15-OxoETE

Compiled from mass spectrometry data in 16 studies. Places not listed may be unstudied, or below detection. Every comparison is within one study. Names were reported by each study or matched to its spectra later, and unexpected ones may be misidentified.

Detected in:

blood plasma (Homo sapiens) | 6 studies
blood serum (Mus musculus) | 3 studies
blood plasma (Mus musculus) | 2 studies
blood plasma (Rattus norvegicus) | 2 studies
liver (Homo sapiens) | 1 study
liver (Macaca fascicularis) | 1 study
blood serum (Macaca fascicularis) | 1 study
hepatic portal vein serum (Macaca fascicularis) | 1 study
heart (Mus musculus) | 1 study
liver (Mus musculus) | 1 study
colon (Rattus norvegicus) | 1 study

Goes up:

coconut oil high-fat diet vs chow diet — blood plasma of male C57BL/6N mice fed for 24 weeks — 4× (n=4)
EPA-FFA vs control diet — blood plasma of male F344 Pirc rats — 2.5× (n=7)
low-dose TP-252 vs control diet — blood plasma of male F344 Pirc rats — 4.1× (n=7)
high-dose TP-252 vs control diet — blood plasma of male F344 Pirc rats — 5.2× (n=7)
high-dose TP-252 plus naproxen vs control diet — blood plasma of male F344 Pirc rats — 4.1× (n=7)

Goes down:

EPA-FFA vs control diet — tumor-adjacent normal colon of male F344 Pirc rats — 2.9× (n=7)
low-dose TP-252 vs control diet — tumor-adjacent normal colon of male F344 Pirc rats — 2.6× (n=7)
high-dose TP-252 vs control diet — tumor-adjacent normal colon of male F344 Pirc rats — 2.5× (n=7)
high-dose TP-252 plus naproxen vs control diet — tumor-adjacent normal colon of male F344 Pirc rats — 3.7× (n=7)